Ptges3 (Prostaglandin E synthase 3), Mus musculus [Q9R0Q7] (entries 1 to 243 of 487)

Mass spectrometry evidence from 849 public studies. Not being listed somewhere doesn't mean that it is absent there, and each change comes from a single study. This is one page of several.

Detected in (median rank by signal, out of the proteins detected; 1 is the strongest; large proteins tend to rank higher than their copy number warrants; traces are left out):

* mini-oocytes — #53 of 6000 (1 study)
* CGR8 cells — #84 of 6000 (1 study)
* hepatoma cells — #120 of 8600 (1 study)
* round spermatids — #110 of 6100 (2 studies, 51 to 160)
* pluripotent stem cells — #130 of 7000 (1 study)
* pancreatic cancer cells — #130 of 7100 (1 study)
* Hoxb8 progenitor cells — #120 of 4800 (1 study)
* testis — #140 of 5500 (8 studies, middle half 120 to 180)
* neocortex — #140 of 5100 (1 study)
* GT1-7 cells — #120 of 3700 (1 study)
* small cell lung cancer cells — #160 of 5700 (1 study)
* fetal liver HSPCs — #140 of 3800 (1 study)
* C2C12 cells — #210 of 6100 (2 studies, 140 to 270)
* tenocytes — #220 of 6200 (1 study)
* lung adenocarcinoma cells — #220 of 5500 (1 study)
* full-grown oocytes — #170 of 3200 (2 studies, 130 to 220)
* preCFU-E bone marrow progenitors — #210 of 4400 (1 study)
* embryonic cerebral cortex — #250 of 6200 (2 studies, 200 to 300)
* IMG microglial cells — #290 of 7700 (2 studies, 210 to 370)
* neural stem cells — #210 of 4000 (3 studies, 140 to 270)
* mast cells — #280 of 6600 (1 study)
* immortalized bone marrow-derived macrophages — #230 of 4400 (5 studies, 89 to 840)
* Hoxb8-FL cells — #180 of 2600 (1 study)
* MPC3 cells — #180 of 2500 (1 study)
* MIN6 cells — #260 of 5600 (2 studies, 250 to 280)
* mIMCD-3 cells — #250 of 5100 (2 studies, 110 to 400)
* RAW264.7 cells — #220 of 3800 (6 studies, 130 to 920)
* mammary tumor cells — #190 of 2800 (2 studies, 160 to 220)
* γδT17 cells — #280 of 6100 (1 study)
* muscle stem cells — #270 of 5900 (2 studies, 110 to 440)
* hematopoietic progenitor cells — #290 of 6600 (1 study)
* cardiac outflow tract — #290 of 6200 (1 study)
* Pfa1 embryonic fibroblasts — #160 of 1900 (1 study)
* posterior presomitic mesoderm — #310 of 7400 (1 study)
* preMegE bone marrow progenitors — #240 of 4200 (1 study)
* neural progenitor cells — #180 of 2400 (3 studies, 140 to 210)
* germinal vesicle oocytes — #230 of 3800 (2 studies, 190 to 260)
* somites — #320 of 7500 (1 study)
* marginal zone B cells — #260 of 4900 (1 study)
* Hoxb8-derived macrophages — #270 of 5100 (2 studies, 250 to 280)
* splenic marginal zone B cells — #260 of 4900 (1 study)
* anterior presomitic mesoderm — #330 of 7500 (1 study)
* embryonic stem cells — #270 of 5000 (25 studies, middle half 170 to 330)
* embryo — #280 of 5400 (2 studies, 270 to 300)
* blood progenitor cells — #350 of 8300 (1 study)
* CLU177 cells — #250 of 4100 (1 study)
* Neuro-2a cells — #290 of 5200 (4 studies, 130 to 380)
* J774A.1 cells — #310 of 5900 (1 study)
* thymus — #350 of 7800 (3 studies, 220 to 980)
* LSK hematopoietic stem and progenitor cells — #160 of 1500 (1 study)
* cancer-associated fibroblasts — #300 of 5500 (1 study)
* Hepa 1-6 cells — #360 of 7800 (1 study)
* retinal progenitor cells — #280 of 4700 (1 study)
* dorsal root ganglion — #370 of 7900 (3 studies, 360 to 1700)
* Hoxb8-derived neutrophils — #270 of 3900 (1 study)
* renal proximal tubule cells — #200 of 2000 (1 study)
* BMA3.1A7 cells — #320 of 5500 (1 study)
* bone marrow inflammatory monocytes — #360 of 6700 (1 study)
* ovary — #370 of 6900 (2 studies, 93 to 660)
* NCU10K cells — #270 of 3600 (1 study)
* kidney glomerulus — #420 of 8800 (1 study)
* pancreatic epithelial cells — #330 of 5400 (1 study)
* C2C12 myotubes — #280 of 3700 (4 studies, 140 to 510)
* lens — #260 of 3100 (2 studies, 210 to 300)
* spleen T cells — #270 of 3300 (1 study)
* splenic red pulp macrophages — #370 of 6400 (1 study)
* head — #360 of 5800 (1 study)
* stomach — #420 of 7700 (3 studies, 270 to 2300)
* MutuDC cells — #390 of 6400 (1 study)
* leukemia stem cells — #390 of 6100 (2 studies, 240 to 530)
* pancreatic islets — #370 of 5500 (7 studies, 180 to 850)
* embryonic fibroblasts — #350 of 4800 (26 studies, middle half 240 to 990)
* cecal contents (microbial community with Mus musculus) — #220 of 1800 (1 study)
* gastruloids — #360 of 5000 (1 study)
* forearm bone — #410 of 6400 (1 study)
* CD8+ T cells — #420 of 6500 (15 studies, middle half 270 to 620)
* intestinal crypts — #330 of 4100 (1 study)
* Paneth cells — #350 of 4600 (1 study)
* 3T3-L1 adipocytes — #280 of 3000 (1 study)
* intestine — #410 of 6000 (4 studies, 140 to 1200)
* AML cells — #400 of 5600 (1 study)
* macrophages — #390 of 5500 (2 studies, 370 to 420)
* BV-2 cells — #420 of 6000 (5 studies, 250 to 4000)
* paw skin — #450 of 6900 (2 studies, 220 to 680)
* activated T cells — #260 of 2300 (1 study)
* Paneth cells (Mus musculus with Salmonella enterica) — #370 of 4600 (1 study)
* Ba/F3 cells — #390 of 4900 (3 studies, 270 to 760)
* bEnd.3 cells — #400 of 5300 (2 studies, 310 to 490)
* femur — #440 of 6200 (1 study)
* small intestine — #430 of 6000 (2 studies, 320 to 550)
* microglia — #420 of 5600 (10 studies, middle half 360 to 580)
* cytotoxic T cells — #460 of 6600 (5 studies, 280 to 480)
* RAW264.7 cells (Mus musculus with Streptococcus suis) — #300 of 2800 (1 study)
* peritoneal macrophages — #470 of 6800 (1 study)
* neuroblastoma tumor — #530 of 8200 (2 studies, 420 to 630)
* metaphase II oocytes — #240 of 1600 (1 study)
* T cells — #480 of 6100 (3 studies, 250 to 730)
* pelvis — #480 of 6100 (1 study)
* lineage-negative bone marrow cells — #390 of 4000 (1 study)
* pericytes — #450 of 5000 (1 study)
* intestinal epithelial cells — #540 of 7300 (1 study)
* thoracic aorta — #570 of 7900 (1 study)
* dentate gyrus granule cell layer — #390 of 3700 (1 study)
* activated B cells — #570 of 7800 (2 studies, 310 to 830)
* peritoneal mast cells — #440 of 4700 (1 study)
* spinal cord macrophages — #590 of 8400 (1 study)
* intestinal organoids — #440 of 4600 (3 studies, 350 to 620)
* activated splenocytes — #470 of 5000 (1 study)
* spleen — #520 of 6300 (12 studies, middle half 300 to 980)
* cortical neurons — #460 of 4900 (9 studies, middle half 270 to 560)
* kidney medullary cells — #430 of 4200 (1 study)
* lymph node T cells — #560 of 7000 (1 study)
* forebrain excitatory neurons — #470 of 4700 (1 study)
* hypothalamus — #430 of 3900 (9 studies, middle half 370 to 460)
* AML12 cells — #440 of 4100 (3 studies, 270 to 1100)
* cortical thymic epithelial cells — #380 of 2900 (1 study)
* primary myoblasts — #500 of 5000 (2 studies, 320 to 680)
* pre-B cells — #390 of 3000 (2 studies, 380 to 400)
* cultured microglia — #600 of 7000 (1 study)
* subcutaneous white adipose tissue — #560 of 6100 (3 studies, 340 to 2200)
* B16 cells — #540 of 5600 (1 study)
* cortical GFP-negative cells — #500 of 4700 (1 study)
* blood myeloid cells — #570 of 6000 (1 study)
* CD4+ T cells — #580 of 6100 (9 studies, middle half 280 to 660)
* bone marrow-derived macrophages — #490 of 4300 (12 studies, middle half 370 to 910)
* inhibitory forebrain neurons — #460 of 3800 (1 study)
* gonadal white adipocytes — #650 of 7600 (1 study)
* calvarial osteoblasts — #520 of 4800 (1 study)
* natural killer cells — #510 of 4600 (2 studies, 260 to 770)
* peritoneal exudate cells — #530 of 4700 (1 study)
* podocytes — #570 of 5500 (2 studies, 360 to 770)
* primary neurons — #550 of 5000 (2 studies, 340 to 760)
* T-cell blasts — #510 of 4100 (1 study)
* TtT/GF cells — #350 of 2000 (1 study)
* iKras PDAC cells — #580 of 5100 (1 study)
* fibroblasts — #650 of 6400 (2 studies, 450 to 850)
* lung — #600 of 5400 (20 studies, middle half 370 to 1000)
* left atrium — #600 of 5300 (2 studies, 540 to 660)
* NIH-3T3 cells — #540 of 4300 (9 studies, middle half 300 to 690)
* NSC-34 cells — #660 of 6300 (1 study)
* LLC cells — #620 of 5500 (1 study)
* right atrium — #630 of 5500 (2 studies, 570 to 680)
* muscle-tendon junction — #490 of 3400 (1 study)
* C2C12 myoblasts — #350 of 1700 (1 study)
* bone marrow-derived macrophages (Mus musculus with Mycobacterium avium) — #390 of 2100 (1 study)
* muscle satellite cells — #440 of 2700 (1 study)
* skin fibroblasts — #630 of 5400 (1 study)
* thalamus — #620 of 5200 (2 studies, 380 to 850)
* cochlea — #340 of 1500 (1 study)
* peripheral nerve — #480 of 2900 (1 study)
* bone marrow — #450 of 2600 (5 studies, 220 to 1300)
* E0771 cells — #680 of 6000 (1 study)
* hippocampus — #560 of 4100 (45 studies, middle half 410 to 850)
* medial forebrain bundle — #340 of 1500 (1 study)
* bone marrow stromal cells — #250 of 800 (1 study)
* splenic CD4+ T cells — #370 of 1700 (1 study)
* hippocampal CA pyramidal cell layer — #550 of 3800 (1 study)
* cerebellum — #600 of 4500 (10 studies, middle half 280 to 980)
* olfactory bulb — #540 of 3600 (3 studies, 170 to 670)
* brain — #630 of 5000 (43 studies, middle half 470 to 1000)
* corpus callosum — #650 of 5100 (2 studies, 530 to 760)
* suprachiasmatic nucleus — #350 of 1500 (1 study)
* spinal cord stem cell cultures — #640 of 4900 (1 study)
* spermatogonia — #710 of 5900 (2 studies, 520 to 890)
* granulosa cells — #520 of 3200 (1 study)
* cortico-hippocampal neurons — #570 of 3800 (1 study)
* CT26 cells — #430 of 2100 (1 study)
* pancreatic cancer organoids — #670 of 5100 (1 study)
* MEF cells — #670 of 5100 (1 study)
* rod photoreceptors — #310 of 1100 (1 study)
* cortex — #550 of 3400 (4 studies, 500 to 780)
* glomeruli — #930 of 9700 (1 study)
* ventral mesencephalon — #370 of 1500 (1 study)
* calvaria — #650 of 4600 (1 study)
* cecum — #630 of 4200 (1 study)
* bone marrow neutrophils — #600 of 3700 (2 studies, 220 to 980)
* oocytes — #440 of 2000 (8 studies, middle half 300 to 520)
* prostate — #540 of 3100 (2 studies, 540 to 550)
* astrocytes — #810 of 6800 (2 studies, 580 to 1000)
* spinal cord — #570 of 3400 (4 studies, 260 to 1100)
* jejunum — #670 of 4500 (4 studies, 360 to 2200)
* seminal vesicle — #240 of 560 (1 study)
* brain endothelial cells — #660 of 4300 (5 studies, 410 to 1900)
* aorta — #620 of 3600 (5 studies, 400 to 890)
* reprogrammed hepatocytes — #640 of 3800 (1 study)
* MII oocytes — #640 of 3800 (4 studies, 140 to 1400)
* sciatic nerve — #770 of 5500 (6 studies, 180 to 1200)
* caudate putamen — #400 of 1500 (1 study)
* lung neutrophils — #670 of 4000 (2 studies, 550 to 790)
* colon — #620 of 3400 (11 studies, middle half 340 to 740)
* sublingual gland — #660 of 3900 (1 study)
* striatum — #730 of 4700 (11 studies, middle half 560 to 1100)
* cerebral cortex — #720 of 4500 (15 studies, middle half 470 to 1200)
* brainstem — #760 of 5000 (2 studies, 450 to 1100)
* B16-F10 cells — #930 of 7400 (1 study)
* hippocampal neurons — #930 of 7300 (2 studies, 720 to 1100)
* primary hepatocytes — #770 of 4900 (2 studies, 220 to 1300)
* preosteoclasts — #830 of 5600 (1 study)
* bone marrow pro/pre-B cells — #720 of 4200 (1 study)
* epididymal white adipose tissue — #780 of 4800 (5 studies, 390 to 1500)
* KPK cells — #680 of 3700 (1 study)
* liver — #780 of 4800 (90 studies, middle half 580 to 1200)
* forebrain — #780 of 4700 (2 studies, 580 to 980)
* frontal cortex — #740 of 4200 (3 studies, 190 to 2300)
* bone marrow monocytes — #740 of 4100 (1 study)
* spleen B cells — #890 of 5900 (2 studies, 850 to 930)
* naive CD8+ T cells — #800 of 4700 (2 studies, 720 to 880)
* brown adipose tissue — #780 of 4500 (10 studies, middle half 620 to 1000)
* saliva — #610 of 2700 (1 study)
* induced regulatory T cells — #720 of 3800 (1 study)
* nucleus accumbens — #490 of 1700 (4 studies, 220 to 650)
* lung fibroblasts — #1000 of 7100 (1 study)
* liver sinusoidal endothelial cells — #970 of 6500 (1 study)
* circle of Willis — #760 of 4000 (1 study)
* lung tumor — #860 of 5000 (2 studies, 600 to 1100)
* medial prefrontal cortex — #600 of 2400 (1 study)
* neural retina — #970 of 6200 (2 studies, 930 to 1000)
* subcutaneous adipose tissue — #970 of 6200 (2 studies, 500 to 1400)
* submandibular gland — #770 of 3900 (1 study)
* spinal cord neural stem cells — #910 of 5400 (1 study)
* tail tendon — #600 of 2300 (1 study)
* bone marrow-derived dendritic cells — #670 of 2900 (2 studies, 480 to 860)
* tear fluid — #460 of 1300 (2 studies, 410 to 520)
* glomerulus — #830 of 4200 (5 studies, 310 to 2100)
* glomerular endothelial cells — #820 of 4000 (1 study)
* visceral adipose tissue — #1000 of 6300 (2 studies, 710 to 1400)
* retina — #810 of 3800 (14 studies, middle half 540 to 1000)
* prefrontal cortex — #990 of 5600 (4 studies, 730 to 1300)
* blastocyst — #740 of 3100 (4 studies, 410 to 1400)
* osteoclasts — #810 of 3400 (1 study)
* skeletal muscle — #790 of 3300 (13 studies, middle half 560 to 920)
* left ventricle — #970 of 4800 (5 studies, 340 to 1300)
* mesangial cells — #830 of 3500 (1 study)
* hematopoietic stem cells — #550 of 1500 (3 studies, 320 to 2300)
* aortic root — #700 of 2400 (1 study)
* midbrain — #1000 of 5100 (1 study)
* motor cortex — #660 of 2100 (1 study)
* embryo head — #1300 of 7400 (1 study)
* kidney — #1000 of 5100 (26 studies, middle half 790 to 1600)
* lung tumor-derived cells — #630 of 1800 (1 study)
* bone marrow-derived dendritic cells (Mus musculus with Murine coronavirus) — #750 of 2600 (1 study)
* skin — #770 of 2600 (4 studies, 190 to 1100)
* ileum — #910 of 3600 (2 studies, 750 to 1100)